# Cytochrome P450 2C37 (Cyp2c37), Mus musculus

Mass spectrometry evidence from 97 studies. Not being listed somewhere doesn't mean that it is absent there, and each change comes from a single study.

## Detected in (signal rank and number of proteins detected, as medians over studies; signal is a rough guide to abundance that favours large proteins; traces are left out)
liver: rank 780 of 4500 (83 studies, middle half 540 to 1300)
hepatocytes: rank 1300 of 6600 (3 studies, 290 to 2800)
cecum: rank 1100 of 4200 (1 study)
muscle: rank 1300 of 3500 (1 study)
gastric epithelial cells: rank 2200 of 4400 (1 study)
brain: rank 5400 of 11000 (1 study)
kidney: rank 5500 of 11000 (1 study)
subcutaneous adipose tissue: rank 5500 of 8700 (1 study)

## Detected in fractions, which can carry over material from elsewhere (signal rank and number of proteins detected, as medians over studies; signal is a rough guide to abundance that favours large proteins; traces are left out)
liver, nuclear extract: rank 200 of 6500 (1 study)
liver, cytoplasm: rank 470 of 6600 (1 study)
liver, mitochondria: rank 300 of 2200 (5 studies, 130 to 560)
liver, membranes: rank 680 of 3500 (1 study)
primary hepatocytes, insoluble fraction: rank 650 of 2200 (1 study)

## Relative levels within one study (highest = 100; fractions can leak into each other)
liver 100, brain 7, kidney 6
liver 100, brain 19, kidney 16

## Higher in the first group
mini-gut organoids grown from mouse Lgr5+ intestinal stem cells in Matrigel; differentiated enterocyte-like state (Wnt inhibition with IWP-2) vs crypt-like state (Wnt stimulation with CHIR99021): 3.5× (n=3)
mini-gut organoids grown in Matrigel from mouse Lgr5+ intestinal stem cells; differentiated (Wnt inhibition, IWP-2) vs crypt-like (Wnt stimulation, CHIR99021): 3.2× (n=3)
liver of male C57BL/6 mice; NPLC0393 vs no NPLC0393, both with CCl4: 1.6× (n=3)
liver of C57BL/6J mice; 4 weeks vs 1 week of age: 1.6× (n=10)
livers of adult female mice after 24 h fasting; hepatocyte Tsc1 knockout vs wild type: 1.4× (n=4)
cytoplasmic fraction of livers from 3-month-old C57BL/6 mice; p62 T352A knock-in vs p62 wild type, both with hepatocyte Atg7 knockout: 12×
liver of adult male mice; fast food-mimicking diet vs low-fat diet, both at 22 °C for 16 weeks: 1.8× (n=6)

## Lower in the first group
cecum of adult female C57BL/6J mice; germ-free vs conventional microbiota: 3.3× (n=7)
primary hepatocytes isolated from mouse liver, cultured; Lrrc58 siRNA B vs scramble siRNA: 1.3× (n=5)
mitochondria isolated from liver of adult C3H/HeJ mice; DEN-induced tumor vs saline-treated liver: 19× (n=8)
mitochondria isolated from liver of adult C3H/HeJ mice; DEN-induced tumor vs nontumor tissue of DEN-treated mice: 13× (n=9)
liver of C57BL/6N-background mice; Apc/Smad4 intestinal cancer cachexia vs wild-type littermates, females: 3× (n=2)
liver of C57BL/6N-background mice; Apc/Smad4 intestinal cancer cachexia vs wild-type littermates, males: 1.9× (n=2)
liver of BALB/c nude mice; SEKI melanoma xenograft cachexia vs tumour-free controls, females: 2.1× (n=2)
liver of mice fed a choline-deficient, L-amino acid-defined, high-fat diet; CGI-58 ASO vs control ASO, both on CDAHFD: 1.7× (n=6)
liver of male C57BL/6 mice; CCl4 vs olive oil control: 4.9× (n=3)
liver of mice; HPRT1 DsiRNA lipid nanoparticles vs no lipid nanoparticles, wild type: 2.2× (n=3)
liver of mice; HPRT1 DsiRNA lipid nanoparticles vs no lipid nanoparticles, LDLR knockout: 2.3× (n=3)
liver of mice; advanced NASH (fibrotic) vs normal: 5.7× (n=8)
liver of Ldlr-deficient mice; high-fat diet vs regular chow diet, 3 months: 2.4× (n=6)
liver of Ldlr-deficient mice; high-fat diet vs regular chow diet, 6 months: 2.7× (n=6)
cytoplasmic fraction of livers from 3-month-old C57BL/6 mice; hepatocyte-specific Atg7 knockout vs control: 38×
liver of adult male CD2F1 mice; C26 tumour-bearing cachexia vs PBS control, both vehicle-treated: 1.7× (n=4)
liver of mice; long-acting glucagon analogue vs vehicle, chow diet: 12× (n=4)
liver of mice; long-acting glucagon analogue vs vehicle, wild type on high-fat diet: 18× (n=4)
liver of mice; with gut microbiota vs germ-free, both fed borage oil diet: 1.7× (n=5)
liver of mice; high-fat diet vs normal chow diet: 1.8× (n=8)

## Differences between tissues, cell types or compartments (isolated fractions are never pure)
Mus musculus; distal vs proximal colon epithelium: 2.8× lower (n=4)
Mus musculus nuclear extract; kidney vs liver, ZT7: quantified only in Liver ZT7 (n=3)
Mus musculus nuclear extract; kidney vs liver, ZT10: quantified only in Liver ZT10 (n=3)
hepatocytes sorted by CD73 and E-cadherin from mouse liver; lobule layer 8 vs lobule layer 1: 200× lower (n=5)
Mus musculus; liver vs brain: 15× higher (n=2)
Mus musculus; liver vs brain: 5.3× higher (n=2)
Mus musculus membranes; lung vs liver: quantified only in Liver untreated (n=3)
Mus musculus nuclear extract; lung vs liver, ZT7: quantified only in Liver ZT7 (n=3)